Title: Homo sapiens cDNA FLJ78655, highly similar to Homo sapiens exportin 5 (XPO5), mRNA (A8K5Y7)

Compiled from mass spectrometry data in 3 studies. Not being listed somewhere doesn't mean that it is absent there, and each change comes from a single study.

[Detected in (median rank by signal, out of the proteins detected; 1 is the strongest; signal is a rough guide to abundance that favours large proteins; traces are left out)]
• T2 cells: rank 530 of 4700 (1 study)
• gingival fibroblasts (Homo sapiens with Human alphaherpesvirus 1): rank 2500 of 5200 (1 study)
• coronary artery smooth muscle cells: rank 2300 of 3800 (1 study)